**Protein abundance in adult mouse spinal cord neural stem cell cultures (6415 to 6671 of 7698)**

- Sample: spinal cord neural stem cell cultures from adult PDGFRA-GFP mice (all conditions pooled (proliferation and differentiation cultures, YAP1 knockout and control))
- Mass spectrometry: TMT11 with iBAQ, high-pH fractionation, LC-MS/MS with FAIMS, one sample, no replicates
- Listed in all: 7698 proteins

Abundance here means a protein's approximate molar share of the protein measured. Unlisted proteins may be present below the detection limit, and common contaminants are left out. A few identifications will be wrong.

| rank | gene | name | amount (ppm) |
| --- | --- | --- | --- |
| 6415 | Fbln1 | Fibulin-1 | 1.1 |
| 6416 | Hspg2 | Basement membrane-specific heparan sulfate proteoglycan core protein | 1.1 |
| 6417 | Terf1 | Telomeric repeat-binding factor 1 | 1.1 |
| 6418 | Tmem259 | Membralin | 1.1 |
| 6419 | Ska1 | SKA complex subunit 1 | 1.1 |
| 6420 | Eeig1 | Early estrogen-induced gene 1 protein | 1.1 |
| 6421 | Disc1 | Disrupted in schizophrenia 1 homolog | 1.1 |
| 6422 | Wdr81 | WD repeat-containing protein 81 | 1.1 |
| 6423 | Tle6 | Transducin-like enhancer protein 6 | 1.1 |
| 6424 | Znf521 | Zinc finger protein 521 | 1.1 |
| 6425 | Iglon5 | IgLON family member 5 | 1.1 |
| 6426 | Ophn1 | Oligophrenin-1 | 1.1 |
| 6427 | Fas | Tumor necrosis factor receptor superfamily member 6 | 1.1 |
| 6428 | B4galt3 | Beta-1,4-galactosyltransferase 3 | 1.1 |
| 6429 | Daam1 | Disheveled-associated activator of morphogenesis 1 | 1.1 |
| 6430 | Cyb5d2 | Neuferricin | 1.1 |
| 6431 | Kank1 | KN motif and ankyrin repeat domains 1 | 1.1 |
| 6432 | Tgfbrap1 | Transforming growth factor-beta receptor-associated protein 1 | 1.1 |
| 6433 | Slc20a2 | Sodium-dependent phosphate transporter 2 | 1.1 |
| 6434 | Yeats2 | YEATS domain-containing protein 2 | 1.1 |
| 6435 | Itgb5 | Integrin beta-5 | 1.1 |
| 6436 | Prpf18 | Pre-mRNA-splicing factor 18 | 1.1 |
| 6437 | Rpf1 | Ribosome production factor 1 | 1.1 |
| 6438 | Smad3 | Mothers against decapentaplegic homolog 3 | 1.1 |
| 6439 | Ambra1 | Activating molecule in BECN1-regulated autophagy protein 1 | 1.1 |
| 6440 | Efemp2 | EGF-containing fibulin-like extracellular matrix protein 2 | 1.1 |
| 6441 | Arvcf | Splicing regulator ARVCF | 1.1 |
| 6442 | Shkbp1/Kctd3 | SH3KBP1-binding protein 1 | 1.1 |
| 6443 | Itga4 | Integrin alpha-4 | 1.1 |
| 6444 | Zranb3 | DNA annealing helicase and endonuclease ZRANB3 | 1.1 |
| 6445 | Supt3 | SPT3, SAGA and STAGA complex component | 1.1 |
| 6446 | Bptf | Bromodomain PHD finger transcription factor | 1.1 |
| 6447 | Rgl3 | Ral guanine nucleotide dissociation stimulator-like 3 | 1.1 |
| 6448 | Plekha7 | Pleckstrin homology domain-containing family A member 7 | 1.1 |
| 6449 | Sclt1 | Sodium channel and clathrin linker 1 | 1.1 |
| 6450 | Trip10 | Cdc42-interacting protein 4 | 1.1 |
| 6451 | Rnf168 | E3 ubiquitin-protein ligase RNF168 | 1.1 |
| 6452 | Pank1 | Pantothenate kinase 1 | 1.1 |
| 6453 | Cd36 | Platelet glycoprotein 4 | 1.1 |
| 6454 | Arhgap11a | Rho GTPase-activating protein 11A | 1.1 |
| 6455 | Dnaja4 | DnaJ homolog subfamily A member 4 | 1.1 |
| 6456 | Hps6 | BLOC-2 complex member HPS6 | 1.1 |
| 6457 | Smg9 | Nonsense-mediated mRNA decay factor SMG9 | 1.1 |
| 6458 | Mier1 | Mesoderm induction early response protein 1 | 1.1 |
| 6459 | Large1 | Xylosyl- and glucuronyltransferase LARGE1 | 1.1 |
| 6460 | Rnf41 | E3 ubiquitin-protein ligase NRDP1 | 1.1 |
| 6461 | Gcfc2 | Intron Large complex component GCFC2 | 1.1 |
| 6462 | Tmem65 | Transmembrane protein 65 | 1 |
| 6463 | Gps2 | G protein pathway suppressor 2 | 1 |
| 6464 | Klhl2 | Kelch-like protein 2 | 1 |
| 6465 | Tbl3 | Transducin beta-like protein 3 | 1 |
| 6466 | Bsdc1 | BSD domain-containing protein 1 | 1 |
| 6467 | Mknk1/Mknk2 | MAP kinase-interacting serine/threonine-protein kinase 1 | 1 |
| 6468 | Prdm10 | PR domain zinc finger protein 10 | 1 |
| 6469 | Rbmx2 | RNA-binding motif protein, X-linked 2 | 1 |
| 6470 | Acsf3 | Malonate--CoA ligase ACSF3, mitochondrial | 1 |
| 6471 | Slc17a5 | Sialin | 1 |
| 6472 | Dmxl2 | DmX-like protein 2 | 1 |
| 6473 | Epas1 | Endothelial PAS domain-containing protein 1 | 1 |
| 6474 | Gon4l | GON-4-like protein | 1 |
| 6475 | Sirt4 | NAD-dependent protein lipoamidase sirtuin-4, mitochondrial | 1 |
| 6476 | Casc3 | Protein CASC3 | 1 |
| 6477 | Supt20h | Transcription factor SPT20 homolog | 1 |
| 6478 | Kmt2d | Histone-lysine N-methyltransferase 2D | 1 |
| 6479 | Coq2 | 4-hydroxybenzoate polyprenyltransferase, mitochondrial | 1 |
| 6480 | Ncoa1 | Nuclear receptor coactivator 1 | 1 |
| 6481 | Usp34 | Ubiquitin carboxyl-terminal hydrolase 34 | 1 |
| 6482 | Rab33b | Ras-related protein Rab-33B | 1 |
| 6483 | Vps41 | Vacuolar protein sorting-associated protein 41 homolog | 1 |
| 6484 | Jak2 | Tyrosine-protein kinase JAK2 | 1 |
| 6485 | Dis3l | DIS3-like exonuclease 1 | 1 |
| 6486 | Tubb2b | Tubulin beta-2B chain | 1 |
| 6487 | Cbx6 | Chromobox protein homolog 6 | 1 |
| 6488 | Actr5 | Actin-related protein 5 | 1 |
| 6489 | Cxxc1 | CXXC-type zinc finger protein 1 | 1 |
| 6490 | Pbx2 | Pre-B-cell leukemia transcription factor 2 | 1 |
| 6491 | Rdh10 | Retinol dehydrogenase 10 | 1 |
| 6492 | Znf830 | Zinc finger protein 830 | 1 |
| 6493 | Cep72 | Centrosomal protein of 72 kDa | 1 |
| 6494 | Dhx40 | Probable ATP-dependent RNA helicase DHX40 | 1 |
| 6495 | Mecp2 | Methyl-CpG-binding protein 2 | 1 |
| 6496 | Ccdc85c | Coiled-coil domain-containing protein 85C | 1 |
| 6497 | Abraxas1 | BRCA1-A complex subunit Abraxas 1 | 1 |
| 6498 | Espl1 | Separin | 1 |
| 6499 | Sugct | Succinyl-CoA:glutarate CoA-transferase | 1 |
| 6500 | Gabbr2 | Gamma-aminobutyric acid type B receptor subunit 2 | 1 |
| 6501 | Folh1 | Glutamate carboxypeptidase 2 | 1 |
| 6502 | Prr11 | Proline-rich protein 11 | 1 |
| 6503 | Gle1 | mRNA export factor GLE1 | 1 |
| 6504 | Edrf1 | Erythroid differentiation-related factor 1 | 1 |
| 6505 | Sv2a | Synaptic vesicle glycoprotein 2A | 1 |
| 6506 | Orc1 | Origin recognition complex subunit 1 | 1 |
| 6507 | Tstd2 | Thiosulfate sulfurtransferase/rhodanese-like domain-containing protein 2 | 1 |
| 6508 | Fbxo11 | F-box only protein 11 | 1 |
| 6509 | Coq10a | Coenzyme Q-binding protein COQ10 homolog B, mitochondrial | 1 |
| 6510 | Xpr1 | Solute carrier family 53 member 1 | 1 |
| 6511 | Pgap4 | GPI-N-acetylgalactosamine transferase PGAP4 | 1 |
| 6512 | Pde4b | Phosphodiesterase | 1 |
| 6513 | Zfand5 | AN1-type zinc finger protein 5 | 1 |
| 6514 | Mb21d2 | Nucleotidyltransferase MB21D2 | 1 |
| 6515 | Sdc4 | Syndecan-4 | 1 |
| 6516 | Arf3 | ADP-ribosylation factor 3 | 1 |
| 6517 | Eaf1/Eaf2 | ELL-associated factor 1 | 1 |
| 6518 | Mpp1 | 55 kDa erythrocyte membrane protein | 1 |
| 6519 | Zbtb47 | Zinc finger and BTB domain containing 47 | 1 |
| 6520 | Dnajc14 | DnaJ homolog subfamily C member 14 | 0.99 |
| 6521 | Fyco1 | FYVE and coiled-coil domain-containing protein 1 | 0.99 |
| 6522 | Ddit4 | DNA damage-inducible transcript 4 protein | 0.99 |
| 6523 | Senp6 | Sentrin-specific protease 6 | 0.99 |
| 6524 | Tmem161a | Transmembrane protein 161A | 0.99 |
| 6525 | Kcnj10 | ATP-sensitive inward rectifier potassium channel 10 | 0.99 |
| 6526 | Hyal2 | Hyaluronidase-2 | 0.99 |
| 6527 | Cmpk2 | UMP-CMP kinase 2, mitochondrial | 0.99 |
| 6528 | P3h4 | Endoplasmic reticulum protein SC65 | 0.99 |
| 6529 | Traf3 | TNF receptor-associated factor 3 | 0.99 |
| 6530 | Shpk | Sedoheptulokinase | 0.99 |
| 6531 | Znf592 | Zinc finger protein 592 | 0.99 |
| 6532 | Msh3 | DNA mismatch repair protein Msh3 | 0.98 |
| 6533 | Cryab | Alpha-crystallin B chain | 0.98 |
| 6534 | Plekhg5 | Pleckstrin homology domain-containing family G member 5 | 0.98 |
| 6535 | Brca1 | Breast cancer type 1 susceptibility protein homolog | 0.98 |
| 6536 | Panx1 | Pannexin-1 | 0.98 |
| 6537 | Btrc | F-box/WD repeat-containing protein 1A | 0.98 |
| 6538 | Rapgef3 | Rap guanine nucleotide exchange factor 3 | 0.98 |
| 6539 | Fhip1b | FHF complex subunit HOOK-interacting protein 1B | 0.98 |
| 6540 | C1galt1 | Glycoprotein-N-acetylgalactosamine 3-beta-galactosyltransferase 1 | 0.98 |
| 6541 | Kctd4 | BTB/POZ domain-containing protein KCTD4 | 0.98 |
| 6542 | Klhl24 | Kelch-like protein 24 | 0.98 |
| 6543 | Fmo5 | Flavin-containing monooxygenase 5 | 0.98 |
| 6544 | Plscr4 | Phospholipid scramblase 4 | 0.98 |
| 6545 | Ralgapb | Ral GTPase-activating protein subunit beta | 0.98 |
| 6546 | Tsc22d2 | TSC22 domain family protein 2 | 0.98 |
| 6547 | Ss18l1 | Calcium-responsive transactivator | 0.97 |
| 6548 | Mterf2 | Transcription termination factor 2, mitochondrial | 0.97 |
| 6549 | Gnb5 | Guanine nucleotide-binding protein subunit beta-5 | 0.97 |
| 6550 | Kcnn2 | Small conductance calcium-activated potassium channel protein 2 | 0.97 |
| 6551 | Kmt5b | Histone-lysine N-methyltransferase KMT5B | 0.97 |
| 6552 | Hoxa5 | Homeobox protein Hox-A5 | 0.97 |
| 6553 | Zfp60 | Zinc finger protein 60 | 0.97 |
| 6554 | Ice2 | Little elongation complex subunit 2 | 0.97 |
| 6555 | Mapkapk3 | MAP kinase-activated protein kinase 3 | 0.97 |
| 6556 | Pex12 | Peroxisome assembly protein 12 | 0.97 |
| 6557 | Gcc1 | GRIP and coiled-coil domain-containing protein 1 | 0.97 |
| 6558 | Matn2 | Matrilin-2 | 0.97 |
| 6559 | Pdss2 | All trans-polyprenyl-diphosphate synthase PDSS2 | 0.97 |
| 6560 | Dipk1a | Divergent protein kinase domain 1A | 0.97 |
| 6561 | Ep300 | Histone acetyltransferase p300 | 0.97 |
| 6562 | Pak3 | Serine/threonine-protein kinase PAK 3 | 0.97 |
| 6563 | Zkscan3 | Zinc finger protein with KRAB and SCAN domains 3 | 0.97 |
| 6564 | Adam15 | Disintegrin and metalloproteinase domain-containing protein 15 | 0.97 |
| 6565 | Wwtr1 | WW domain-containing transcription regulator protein 1 | 0.97 |
| 6566 | Dnajc18 | DnaJ homolog subfamily C member 18 | 0.96 |
| 6567 | Plcb1 | 1-phosphatidylinositol 4,5-bisphosphate phosphodiesterase beta-1 | 0.96 |
| 6568 | Ecm2 | Extracellular matrix protein 2 | 0.96 |
| 6569 | LRWD1 | Leucine-rich repeat and WD repeat-containing protein 1 | 0.96 |
| 6570 | Clk4/Clk1 | Dual specificity protein kinase CLK4 | 0.96 |
| 6571 | Draxin | Draxin | 0.96 |
| 6572 | Cdk16 | Cyclin-dependent kinase 16 | 0.96 |
| 6573 | Cdc40 | Pre-mRNA-processing factor 17 | 0.96 |
| 6574 | Adar | Double-stranded RNA-specific adenosine deaminase | 0.96 |
| 6575 | Sestd1 | SEC14 domain and spectrin repeat-containing protein 1 | 0.96 |
| 6576 | Hdac10 | Polyamine deacetylase HDAC10 | 0.96 |
| 6577 | Taf1b | TATA box-binding protein-associated factor RNA polymerase I subunit B | 0.96 |
| 6578 | Herc6 | E3 ISG15--protein ligase Herc6 | 0.95 |
| 6579 | Brinp2 | BMP/retinoic acid-inducible neural-specific protein 2 | 0.95 |
| 6580 | Dcbld1 | Discoidin, CUB and LCCL domain-containing protein 1 | 0.95 |
| 6581 | Vcam1 | Vascular cell adhesion protein 1 | 0.95 |
| 6582 | Mettl1 | tRNA (guanine-N(7)-)-methyltransferase | 0.95 |
| 6583 | Pms2 | Mismatch repair endonuclease PMS2 | 0.95 |
| 6584 | Osbpl5 | Oxysterol-binding protein-related protein 5 | 0.94 |
| 6585 | Slc26a11 | Sodium-independent sulfate anion transporter | 0.94 |
| 6586 | Armcx4 | Armadillo repeat containing, X-linked 4 | 0.94 |
| 6587 | Lpin2 | Phosphatidate phosphatase LPIN2 | 0.94 |
| 6588 | Atp13a3 | Polyamine-transporting ATPase 13A3 | 0.94 |
| 6589 | Txnrd3 | Thioredoxin reductase 3 | 0.94 |
| 6590 | B3gat3 | Galactosylgalactosylxylosylprotein 3-beta-glucuronosyltransferase 3 | 0.94 |
| 6591 | Hip1r | Huntingtin-interacting protein 1-related protein | 0.93 |
| 6592 | Lfng | Beta-1,3-N-acetylglucosaminyltransferase lunatic fringe | 0.93 |
| 6593 | Taok2 | Serine/threonine-protein kinase TAO2 | 0.93 |
| 6594 | Slc35c1 | GDP-fucose transporter 1 | 0.93 |
| 6595 | Itga7 | Integrin alpha-7 | 0.93 |
| 6596 | Gabbr1 | Gamma-aminobutyric acid type B receptor subunit 1 | 0.93 |
| 6597 | Pars2 | Probable proline--tRNA ligase, mitochondrial | 0.92 |
| 6598 | Casp12 | Caspase-12 | 0.92 |
| 6599 | Rbm41 | RNA-binding protein 41 | 0.92 |
| 6600 | Tmem132b | Transmembrane protein 132B | 0.92 |
| 6601 | Tp53bp1 | TP53-binding protein 1 | 0.92 |
| 6602 | Chaf1a | Chromatin assembly factor 1 subunit A | 0.92 |
| 6603 | Rbck1 | RanBP-type and C3HC4-type zinc finger-containing protein 1 | 0.92 |
| 6604 | Lias | Lipoyl synthase, mitochondrial | 0.92 |
| 6605 | Fmn2 | Formin-2 | 0.92 |
| 6606 | Mvp | Major vault protein | 0.92 |
| 6607 | Phrf1 | PHD and RING finger domain-containing protein 1 | 0.92 |
| 6608 | Rabgap1l | Rab GTPase-activating protein 1-like | 0.92 |
| 6609 | Dock6 | Dedicator of cytokinesis protein 6 | 0.92 |
| 6610 | Me3 | NADP-dependent malic enzyme, mitochondrial | 0.92 |
| 6611 | Osbpl3 | Oxysterol-binding protein-related protein 3 | 0.91 |
| 6612 | Specc1l | Cytospin-A | 0.91 |
| 6613 | Dusp22 | Dual specificity protein phosphatase 22 | 0.91 |
| 6614 | Ankle1 | Ankyrin repeat and LEM domain-containing protein 1 | 0.91 |
| 6615 | Ppp4r3b | Serine/threonine-protein phosphatase 4 regulatory subunit 3B | 0.91 |
| 6616 | Serpinb5 | Serpin B5 | 0.91 |
| 6617 | Cfi | Complement factor I | 0.91 |
| 6618 | Brpf1 | Peregrin | 0.9 |
| 6619 | Trit1 | tRNA dimethylallyltransferase | 0.9 |
| 6620 | Jag1 | Protein jagged-1 | 0.9 |
| 6621 | Snca | Alpha-synuclein | 0.9 |
| 6622 | Znf608 | Zinc finger protein 608 | 0.9 |
| 6623 | Clip1 | CAP-Gly domain-containing linker protein 1 | 0.9 |
| 6624 | Prag1 | Inactive tyrosine-protein kinase PRAG1 | 0.9 |
| 6625 | Ppp2r2b | Serine/threonine-protein phosphatase 2A 55 kDa regulatory subunit B beta isoform | 0.9 |
| 6626 | Tbl1x | F-box-like/WD repeat-containing protein TBL1X | 0.9 |
| 6627 | Cdc42ep1 | Cdc42 effector protein 1 | 0.89 |
| 6628 | Zcchc7 | Zinc finger CCHC domain-containing protein 7 | 0.89 |
| 6629 | Atg2b | Autophagy-related protein 2 homolog B | 0.89 |
| 6630 | Wwp1 | NEDD4-like E3 ubiquitin-protein ligase WWP1 | 0.89 |
| 6631 | Amn1 | Protein AMN1 homolog | 0.89 |
| 6632 | Cep76 | Centrosomal protein of 76 kDa | 0.89 |
| 6633 | Cnot6l | CCR4-NOT transcription complex subunit 6-like | 0.89 |
| 6634 | Ect2 | Protein ECT2 | 0.89 |
| 6635 | Noct | Nocturnin | 0.89 |
| 6636 | Nle1 | Notchless protein homolog 1 | 0.89 |
| 6637 | Flrt2 | Leucine-rich repeat transmembrane protein FLRT2 | 0.89 |
| 6638 | Acap3 | Arf-GAP with coiled-coil, ANK repeat and PH domain-containing protein | 0.89 |
| 6639 | Senp7 | Sentrin-specific protease 7 | 0.88 |
| 6640 | Kif14 | Kinesin-like protein KIF14 | 0.88 |
| 6641 | Knstrn | Small kinetochore-associated protein | 0.88 |
| 6642 | Arid4b | AT-rich interactive domain-containing protein 4B | 0.88 |
| 6643 | Glce | D-glucuronyl C5-epimerase | 0.88 |
| 6644 | Ttc28 | Tetratricopeptide repeat protein 28 | 0.88 |
| 6645 | Klhl42 | Kelch-like protein 42 | 0.88 |
| 6646 | Sipa1l2 | Signal-induced proliferation-associated 1-like protein 2 | 0.88 |
| 6647 | Kif7 | Kinesin-like protein KIF7 | 0.88 |
| 6648 | Atp1a3 | Sodium/potassium-transporting ATPase subunit alpha-3 | 0.87 |
| 6649 | Zswim8 | Zinc finger SWIM domain-containing protein 8 | 0.87 |
| 6650 | Stxbp5 | Syntaxin-binding protein 5 | 0.87 |
| 6651 | Cdk5rap2 | CDK5 regulatory subunit-associated protein 2 | 0.87 |
| 6652 | Pik3c2a | Phosphatidylinositol 4-phosphate 3-kinase C2 domain-containing subunit alpha | 0.87 |
| 6653 | Prorp | Mitochondrial ribonuclease P catalytic subunit | 0.87 |
| 6654 | Tysnd1 | Peroxisomal leader peptide-processing protease | 0.87 |
| 6655 | Ehd4 | EH domain-containing protein 4 | 0.87 |
| 6656 | Ring1 | E3 ubiquitin-protein ligase RING1 | 0.86 |
| 6657 | Frmpd1 | FERM and PDZ domain-containing protein 1 | 0.86 |
| 6658 | Stk10 | Serine/threonine-protein kinase 10 | 0.86 |
| 6659 | Kat5 | Histone acetyltransferase KAT5 | 0.86 |
| 6660 | Syne1 | Nesprin-1 | 0.86 |
| 6661 | Serinc5 | Serine incorporator 5 | 0.86 |
| 6662 | Zc3h13 | Zinc finger CCCH domain-containing protein 13 | 0.86 |
| 6663 | Thap12 | 52 kDa repressor of the inhibitor of the protein kinase | 0.86 |
| 6664 | Ino80c | INO80 complex subunit C | 0.86 |
| 6665 | Sgsm3 | Small G protein signaling modulator 3 | 0.86 |
| 6666 | Birc2 | Baculoviral IAP repeat-containing protein 2 | 0.86 |
| 6667 | Brd3 | Bromodomain-containing protein 3 | 0.86 |
| 6668 | Cd93 | Complement component C1q receptor | 0.86 |
| 6669 | Ppp1r13l | RelA-associated inhibitor | 0.86 |
| 6670 | Zbtb40 | Zinc finger and BTB domain containing 40 | 0.86 |
| 6671 | Rnf187 | E3 ubiquitin-protein ligase RNF187 | 0.86 |